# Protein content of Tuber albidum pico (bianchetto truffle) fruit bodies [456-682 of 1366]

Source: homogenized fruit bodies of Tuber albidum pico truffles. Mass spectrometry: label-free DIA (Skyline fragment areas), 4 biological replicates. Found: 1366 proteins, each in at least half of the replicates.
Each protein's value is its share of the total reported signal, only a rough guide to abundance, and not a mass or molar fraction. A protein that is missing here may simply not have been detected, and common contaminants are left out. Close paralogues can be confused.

rank	symbol	protein_id	protein	abundance (%)
456	GSTUAT00007711001	A0A292PP20	Ketol-acid reductoisomerase, mitochondrial	0.036
457	GSTUAT00005016001	A0A292PUR7	RNA helicase	0.036
458	GSTUAT00008949001	A0A292PKG0	glycogenin glucosyltransferase	0.036
459	GSTUAT00007200001	A0A292PLX8	Meiotic expression up-regulated protein 6 PH domain-containing protein	0.036
460	GSTUM_00003867001	D5G3Z2	(Perigord truffle) hypothetical protein	0.036
461	GSTUAT00003672001	A0A292PX83	4-aminobutyrate aminotransferase	0.036
462	GSTUAT00005902001	A0A292PQR1	Uncharacterized protein	0.036
463	GSTUM_00005604001	D5GBV6	(Perigord truffle) hypothetical protein	0.036
464	GSTUAT00003579001	A0A292Q0V7	CRAL-TRIO domain-containing protein	0.036
465	GSTUAT00002947001	A0A292PZL9	Phosphoenolpyruvate carboxykinase (ATP)	0.036
466	GSTUAT00005322001	A0A292PVB2	GOLD domain-containing protein	0.036
467	GSTUAT00007893001	A0A292PNG0	Uncharacterized protein	0.036
468	GSTUAT00003268001	A0A292PYK5	Uncharacterized protein	0.036
469	GSTUM_00000766001	D5GCW0	peptidylprolyl isomerase	0.036
470	GSTUAT00006214001	A0A292PT85	Importin N-terminal domain-containing protein	0.035
471	GSTUAT00000425001	A0A292Q6R1	Importin subunit alpha	0.035
472	C7212DRAFT_321866	A0A317SPG3	Ribosomal protein L38e	0.035
473	GSTUAT00008563001	A0A292PLH2	Ribosomal protein L11 C-terminal domain-containing protein	0.035
474	GSTUM_00007439001	D5GGN7	Dihydrolipoyl dehydrogenase	0.035
475	GSTUM_00003022001	D5G8M7	(Perigord truffle) hypothetical protein	0.035
476	C7212DRAFT_338258	A0A317SB41	Pyruvate decarboxylase	0.035
477	GSTUAT00003056001	A0A292Q219	Cyanovirin-N domain-containing protein	0.035
478	GSTUM_00009790001	D5GKW0	proline--tRNA ligase	0.035
479	GSTUM_00004391001	D5G5K9	(Perigord truffle) hypothetical protein	0.035
480	GSTUM_00005364001	D5GAY8	(Perigord truffle) hypothetical protein	0.035
481	GSTUAT00005870001	A0A292PSE4	Uncharacterized protein	0.035
482	GSTUM_00002352001	D5G757	(Perigord truffle) hypothetical protein	0.034
483	GSTUAT00007492001	A0A292PLN4	3-isopropylmalate dehydrogenase	0.034
484	GSTUAT00004694001	A0A292PWW9	Protein kinase domain-containing protein	0.034
485	GSTUM_00010158001	D5GLE5	(Perigord truffle) hypothetical protein	0.034
486	GSTUM_00004219001	D5G588	(Perigord truffle) hypothetical protein	0.034
487	GSTUM_00002926001	D5G883	(Perigord truffle) hypothetical protein	0.034
488	GSTUAT00000140001	A0A292QAM5	proteasome endopeptidase complex	0.034
489	C7212DRAFT_351099	A0A317SWQ3	Carbohydrate-Binding Module Family 18/Copper radical oxidase	0.034
490	GSTUAT00004105001	A0A292PYZ5	Proteasome activator subunit 4	0.033
491	GSTUAT00005404001	A0A292PVP3	FAS1 domain-containing protein	0.033
492	GSTUAT00005216001	A0A292PT46	Mitochondrial import inner membrane translocase subunit	0.033
493	GSTUAT00006270001	A0A292PQ03	Uncharacterized protein	0.033
494	GSTUAT00007465001	A0A292PP45	Cytochrome c oxidase subunit 6, mitochondrial	0.033
495	GSTUAT00002663001	A0A292Q070	3-deoxy-7-phosphoheptulonate synthase	0.033
496	C7212DRAFT_296696	A0A317SUZ0	Piwi-domain-containing protein	0.033
497	C7212DRAFT_171062	A0A317T4K3	Pkinase-domain-containing protein	0.032
498	GSTUAT00005728001	A0A292PTQ9	glutamine--tRNA ligase	0.032
499	GSTUM_00002751001	D5G802	(Perigord truffle) hypothetical protein	0.032
500	GSTUAT00006384001	A0A292PRW7	Rab GDP dissociation inhibitor	0.032
501	GSTUAT00002552001	A0A292Q3K8	Uncharacterized protein	0.032
502	GSTUAT00008526001	A0A292PLK3	RRM domain-containing protein	0.032
503	GSTUAT00001688001	A0A292Q5C4	E2 ubiquitin-conjugating enzyme	0.032
504	GSTUM_00005967001	D5GCQ5	(Perigord truffle) hypothetical protein	0.032
505	GSTUM_00002995001	D5G8L0	Ubiquitin carboxyl-terminal hydrolase	0.032
506	C7212DRAFT_360371	A0A317SBE2	Phosphatidylserine decarboxylase	0.032
507	GSTUM_00003538001	D5GA24	(Perigord truffle) hypothetical protein	0.032
508	C7212DRAFT_288151	A0A317SXJ8	NAD(P)-binding protein	0.032
509	GSTUAT00002227001	A0A292Q1I6	Eukaryotic translation initiation factor 2 subunit gamma	0.032
510	GSTUAT00002796001	A0A292PZX0	Exportin-1 C-terminal domain-containing protein	0.032
511	GSTUAT00000301001	A0A292Q9I5	KOW domain-containing protein	0.032
512	GSTUAT00001904001	A0A292Q2E7	alpha-glucosidase	0.031
513	GSTUAT00006371001	A0A292PSW8	Calcipressin	0.031
514	GSTUM_00004791001	D5G8F0	peptide-methionine (S)-S-oxide reductase	0.031
515	GSTUAT00001962001	A0A292Q4P2	SMP-30/Gluconolactonase/LRE-like region domain-containing protein	0.031
516	GSTUAT00001027001	A0A292Q8D6	GMP synthase [glutamine-hydrolyzing]	0.031
517	GSTUAT00002535001	A0A292Q0F2	CCT-theta	0.031
518	GSTUAT00001759001	A0A292Q2L7	V-type proton ATPase subunit a	0.031
519	GSTUAT00005091001	A0A292PW09	ATP-grasp domain-containing protein	0.031
520	GSTUAT00004684001	A0A292PXV1	4-hydroxyphenylpyruvate dioxygenase	0.031
521	GSTUAT00006244001	A0A292PTB1	Pyruvate dehydrogenase E1 component subunit beta	0.031
522	GSTUAT00006359001	A0A292PSF6	Acetyl-coenzyme A synthetase	0.031
523	C7212DRAFT_209511	A0A317SN18	Reticulon-like protein	0.031
524	C7212DRAFT_200863	A0A317SLA7	WSC-domain-containing protein	0.031
525	GSTUAT00002421001	A0A292Q424	CENP-V/GFA domain-containing protein	0.031
526	GSTUAT00008241001	A0A292PM52	RRM domain-containing protein	0.031
527	GSTUM_00002095001	D5G6L5	Fatty acid synthase subunit alpha	0.031
528	GSTUAT00004119001	A0A292PW65	MICOS complex subunit MIC60	0.031
529	GSTUM_00010155001	D5GLE2	(Perigord truffle) hypothetical protein	0.031
530	GSTUAT00003855001	A0A292Q084	Ribosome maturation protein SDO1/SBDS N-terminal domain-containing protein	0.03
531	GSTUAT00005942001	A0A292PQV0	MPN domain-containing protein	0.03
532	GSTUAT00006239001	A0A292PPX5	RuvB-like helicase	0.03
533	GSTUM_00004295001	D5G5E4	(Perigord truffle) hypothetical protein	0.03
534	GSTUAT00006798001	A0A292PPN5	Probable electron transfer flavoprotein subunit alpha	0.03
535	GSTUAT00005426001	A0A292PSC9	Isocitrate dehydrogenase [NADP]	0.03
536	GSTUAT00002671001	A0A292Q1D1	ATP-dependent RNA helicase DED1	0.03
537	GSTUAT00003328001	A0A292Q0M8	Amine oxidase domain-containing protein	0.03
538	C7212DRAFT_272517	A0A317SXM7	UTP--glucose-1-phosphate uridylyltransferase	0.03
539	C7212DRAFT_330602	A0A317SKL8	Superoxide dismutase [Cu-Zn]	0.03
540	GSTUM_00008261001	D5GI43	(Perigord truffle) hypothetical protein	0.03
541	GSTUAT00002326001	A0A292Q4P0	Mitochondrial thiamine pyrophosphate carrier 1	0.03
542	GSTUAT00007373001	A0A292PPX1	GST C-terminal domain-containing protein	0.03
543	GSTUAT00005914001	A0A292PS79	Uncharacterized protein	0.03
544	C7212DRAFT_366095	A0A317SKU2	GroES-like protein	0.03
545	GSTUM_00000546001	D5GC35	4-hydroxyphenylpyruvate dioxygenase	0.03
546	GSTUAT00002538001	A0A292Q0G0	asparagine--tRNA ligase	0.03
547	GSTUAT00006294001	A0A292PPU4	peptidylprolyl isomerase	0.03
548	GSTUM_00008020001	D5GHS9	2,3-bisphosphoglycerate-independent phosphoglycerate mutase	0.03
549	C7212DRAFT_335866	A0A317SDX2	Ribosomal protein L6	0.03
550	GSTUAT00002952001	A0A292Q300	Proteasome subunit alpha type	0.03
551	GSTUAT00006396001	A0A292PSS8	3-isopropylmalate dehydratase	0.03
552	GSTUAT00002813001	A0A292Q325	Threonine--tRNA ligase, cytoplasmic	0.03
553	GSTUAT00005315001	A0A292PUU9	Glc8 protein	0.029
554	C7212DRAFT_228907	A0A317SF00	S-adenosyl-L-methionine-dependent methyltransferase	0.029
555	GSTUM_00006718001	D5GF29	(Perigord truffle) hypothetical protein	0.029
556	GSTUAT00006761001	A0A292PRQ7	DNA replication licensing factor MCM2	0.029
557	GSTUM_00000459001	D5GBG2	Proteasome subunit beta	0.029
558	GSTUM_00002517001	D5G791	(Perigord truffle) hypothetical protein	0.029
559	C7212DRAFT_321611	A0A317SR22	Ubiquitin carboxyl-terminal hydrolase	0.029
560	GSTUAT00005521001	A0A292PVE1	Trehalose-6-phosphate synthase	0.029
561	GSTUM_00010275001	D5GLM8	Calmodulin	0.028
562	GSTUAT00004983001	A0A292PTL7	Acyl-CoA dehydrogenase NM domain-like protein	0.028
563	GSTUAT00006377001	A0A292PPW8	Protein transport protein SEC31	0.028
564	GSTUM_00000424001	D5GBC7	Glucose-6-phosphate 1-epimerase	0.028
565	GSTUM_00010735001	D5GMH8	Serine/threonine-protein phosphatase	0.028
566	GSTUAT00007538001	A0A292PL46	Probable endonuclease LCL3	0.028
567	C7212DRAFT_365176	A0A317SIM3	Biogenesis of lysosome-related organelles complex 1 subunit CNL1	0.028
568	GSTUAT00003038001	A0A292PZ82	Glucose-methanol-choline oxidoreductase N-terminal domain-containing protein	0.028
569	GSTUAT00006604001	A0A292PP55	Thiolase N-terminal domain-containing protein	0.028
570	GSTUM_00003830001	D5G3W6	Cysteine synthase 1	0.028
571	GSTUAT00009144001	A0A292PJV9	Calnexin	0.027
572	GSTUAT00006344001	A0A292PSU8	Protein-serine/threonine kinase	0.027
573	GSTUM_00011542001	D5GNW3	Mannitol-1-phosphate 5-dehydrogenase	0.027
574	C7212DRAFT_316678	A0A317SXG9	Putative 60S ribosomal protein L2	0.027
575	GSTUAT00005897001	A0A292PU31	NodB homology domain-containing protein	0.027
576	GSTUAT00001907001	A0A292Q4W7	TauD/TfdA-like domain-containing protein	0.027
577	C7212DRAFT_205584	A0A317SMZ9	HMA domain-containing protein	0.027
578	GSTUM_00004304001	D5G5F0	Carboxypeptidase	0.027
579	GSTUAT00006400001	A0A292PSU3	AMP-dependent synthetase/ligase domain-containing protein	0.027
580	C7212DRAFT_365847	A0A317SJB7	AAA+ ATPase domain-containing protein	0.027
581	GSTUAT00000490001	A0A292Q6R8	Aspartate--tRNA ligase, cytoplasmic	0.027
582	GSTUAT00000769001	A0A292Q5Y0	Probable 26S proteasome regulatory subunit p27	0.027
583	C7212DRAFT_307754	A0A317SZR8	Succinate dehydrogenase [ubiquinone] iron-sulfur subunit, mitochondrial	0.027
584	GSTUAT00007158001	A0A292PQJ3	Nuclear movement protein nudC	0.027
585	GSTUAT00009051001	A0A292PI38	Uncharacterized protein	0.027
586	GSTUM_00002247001	D5G6S5	(Perigord truffle) hypothetical protein	0.026
587	HCR1	A0A317SFU6	Eukaryotic translation initiation factor 3 subunit J	0.026
588	GSTUM_00002301001	D5G6V8	Flavin-containing monooxygenase 1	0.026
589	C7212DRAFT_320953	A0A317SRE3	60S ribosomal protein L7	0.026
590	C7212DRAFT_287833	A0A317SDK0	Ubiquitin 3 binding protein But2 C-terminal domain-containing protein	0.026
591	C7212DRAFT_279980	A0A317SQ40	TPR-like protein	0.026
592	GSTUM_00003020001	D5G8M5	(Perigord truffle) hypothetical protein	0.026
593	C7212DRAFT_328329	A0A317SIB9	protein disulfide-isomerase	0.026
594	GSTUAT00009189001	A0A292PHG7	Uncharacterized protein	0.026
595	GSTUAT00008823001	A0A292PKG9	Ribosomal protein L15	0.026
596	GSTUM_00000007001	D5G4M2	(Perigord truffle) hypothetical protein	0.026
597	C7212DRAFT_166732	A0A317SWU4	YCII-related domain-containing protein	0.026
598	GSTUAT00008176001	A0A292PMD8	HECT-type E3 ubiquitin transferase	0.026
599	GSTUM_00002433001	D5G7C0	UDP-N-acetylglucosamine diphosphorylase	0.026
600	GSTUAT00003063001	A0A292Q254	Pyruvate kinase	0.026
601	GSTUM_00000195001	D5G4T8	UTP--glucose-1-phosphate uridylyltransferase	0.025
602	GSTUM_00006856001	D5GFE5	Phosphotransferase	0.025
603	C7212DRAFT_331454	A0A317SGC7	Aldo/keto reductase	0.025
604	GSTUAT00004913001	A0A292PW93	Chitin synthase	0.025
605	GSTUAT00003557001	A0A292PYY9	Cystathionine beta-synthase	0.025
606	GSTUAT00004224001	A0A292PW44	Cell wall mannoprotein PIR1-like C-terminal domain-containing protein	0.025
607	GSTUM_00008269001	D5GI48	60S ribosomal protein L27	0.025
608	C7212DRAFT_305739	A0A317T085	Endoplasmic reticulum transmembrane protein	0.025
609	GSTUAT00003162001	A0A292PYU7	Peptidase M3A/M3B catalytic domain-containing protein	0.025
610	GSTUM_00012200001	D5GQ51	malate synthase	0.025
611	C7212DRAFT_309346	A0A317SWR4	Glutamate dehydrogenase	0.025
612	ADI1	A0A317SHW9	Acireductone dioxygenase	0.025
613	C7212DRAFT_178106	A0A317SW83	Aldehyde dehydrogenase	0.025
614	C7212DRAFT_183252	A0A317SVH5	Copper acquisition factor BIM1-like domain-containing protein	0.025
615	GSTUM_00011945001	D5GPN3	(Perigord truffle) hypothetical protein	0.025
616	GSTUAT00005928001	A0A292PTM2	Carrier domain-containing protein	0.025
617	GSTUAT00005935001	A0A292PTH6	ATP-dependent 6-phosphofructokinase	0.025
618	GSTUM_00011480001	D5GNU1	(Perigord truffle) hypothetical protein	0.025
619	GSTUAT00004090001	A0A292PZC1	NADH-quinone oxidoreductase subunit D domain-containing protein	0.024
620	GSTUAT00001867001	A0A292Q640	Guanine nucleotide-binding protein subunit alpha	0.024
621	GSTUAT00006668001	A0A292PNL5	Serine aminopeptidase S33 domain-containing protein	0.024
622	C7212DRAFT_361942	A0A317T233	Glycine zipper 2TM domain-containing protein	0.024
623	C7212DRAFT_314768	A0A317STC1	Uncharacterized protein	0.024
624	GSTUAT00004446001	A0A292PV53	Fatty acid synthase subunit beta	0.024
625	GSTUAT00006205001	A0A292PSP7	1,3-beta-glucanosyltransferase	0.024
626	GSTUM_00003888001	D5G402	Ornithine carbamoyltransferase, mitochondrial	0.024
627	C7212DRAFT_296588	A0A317SPS1	Tubulin-specific chaperone A	0.024
628	GSTUM_00004644001	D5G7N3	(Perigord truffle) hypothetical protein	0.024
629	GSTUAT00008180001	A0A292PJE4	40S ribosomal protein S6	0.024
630	GSTUAT00000920001	A0A292Q5F8	Leukotriene A(4) hydrolase	0.024
631	GSTUM_00007281001	D5GG97	(Perigord truffle) hypothetical protein	0.024
632	GSTUM_00007541001	D5GGK8	(Perigord truffle) hypothetical protein	0.024
633	GSTUM_00010261001	D5GLL6	Hsp90 chaperone protein kinase-targeting subunit	0.024
634	GSTUM_00005701001	D5GBL9	glycogenin glucosyltransferase	0.024
635	GSTUAT00000991001	A0A292Q759	Dolichol-phosphate mannosyltransferase subunit 1	0.024
636	GSTUAT00000771001	A0A292Q7U7	RRM domain-containing protein	0.024
637	GSTUM_00008708001	D5GIW0	Thioredoxin reductase	0.024
638	C7212DRAFT_187984	A0A317SUD8	Multifunctional fusion protein	0.024
639	GSTUAT00008931001	A0A292PJW0	Aminomethyltransferase	0.023
640	MCM7	A0A292Q059	DNA replication licensing factor MCM7	0.023
641	GSTUM_00005537001	D5GBR4	(Perigord truffle) hypothetical protein	0.023
642	C7212DRAFT_272853	A0A317SXW3	Cytidine deaminase	0.023
643	PIM1	A0A317SG10	Lon protease homolog, mitochondrial	0.023
644	GSTUM_00003257001	D5G9D4	(Perigord truffle) hypothetical protein	0.023
645	GSTUM_00008202001	D5GHZ5	(Perigord truffle) hypothetical protein	0.023
646	GSTUAT00005754001	A0A292PUR0	NAD(P)-binding domain-containing protein	0.023
647	GSTUM_00005408001	D5GB22	(Perigord truffle) hypothetical protein	0.023
648	GSTUAT00006984001	A0A292PQE4	Phosphoglycerate mutase-like protein	0.023
649	GSTUM_00002532001	D5G7E8	(Perigord truffle) hypothetical protein	0.023
650	C7212DRAFT_195490	A0A317SNQ0	Heterokaryon incompatibility Het-C	0.023
651	GSTUAT00001647001	A0A292Q6N1	glucan 1,3-beta-glucosidase	0.022
652	GSTUAT00000607001	A0A292Q9D9	Neutral ceramidase	0.022
653	GSTUAT00007184001	A0A292PQG1	Uncharacterized protein	0.022
654	GSTUM_00005522001	D5GBQ4	(Perigord truffle) hypothetical protein	0.022
655	GSTUAT00003491001	A0A292Q057	protein disulfide-isomerase	0.022
656	GSTUAT00001778001	A0A292Q566	Clathrin heavy chain	0.022
657	GSTUM_00005989001	D5GCR6	(Perigord truffle) hypothetical protein	0.022
658	C7212DRAFT_366576	A0A317SDR6	Uncharacterized protein	0.022
659	GSTUM_00002166001	D5G6Q4	ATP synthase subunit delta, mitochondrial	0.022
660	GSTUAT00005731001	A0A292PST2	J domain-containing protein	0.022
661	GSTUAT00006766001	A0A292PRA7	Isoleucine--tRNA ligase, cytoplasmic	0.022
662	GSTUAT00001481001	A0A292Q6U2	PPM-type phosphatase domain-containing protein	0.022
663	GSTUM_00004708001	D5G7S8	(Perigord truffle) hypothetical protein	0.021
664	GSTUAT00008115001	A0A292PKX7	Glycine cleavage system P protein	0.021
665	GSTUAT00000724001	A0A292Q6R9	CN hydrolase domain-containing protein	0.021
666	GSTUM_00009989001	D5GL47	Phosphomannomutase	0.021
667	GSTUAT00002735001	A0A292Q256	CobW/HypB/UreG nucleotide-binding domain-containing protein	0.021
668	GSTUM_00011068001	D5GN34	(Perigord truffle) hypothetical protein	0.021
669	GSTUM_00006378001	D5GE49	3-isopropylmalate dehydrogenase	0.021
670	GSTUAT00002687001	A0A292Q3F1	Peptidyl-prolyl cis-trans isomerase	0.021
671	GSTUM_00011430001	D5GNQ7	(Perigord truffle) hypothetical protein	0.021
672	GSTUAT00002931001	A0A292PZM1	Adenylosuccinate lyase	0.021
673	GSTUM_00000988001	D5GD57	Saccharopine dehydrogenase [NADP(+), L-glutamate-forming]	0.021
674	GSTUAT00003107001	A0A292Q097	phenylalanine--tRNA ligase	0.021
675	C7212DRAFT_174162	A0A317SSP3	NAD-specific glutamate dehydrogenase	0.021
676	GSTUM_00008214001	D5GI02	(Perigord truffle) hypothetical protein	0.021
677	GSTUM_00006427001	D5GE86	5'-deoxynucleotidase	0.021
678	C7212DRAFT_361520	A0A317T4W5	Uncharacterized protein	0.021
679	GSTUAT00004261001	A0A292PWY5	Ubiquitin carboxyl-terminal hydrolase	0.021
680	GSTUM_00000288001	D5G530	(Perigord truffle) hypothetical protein	0.021
681	GSTUM_00000014001	D5G4M6	(Perigord truffle) hypothetical protein	0.021
682	GSTUM_00004387001	D5G5K8	Probable quinone oxidoreductase	0.02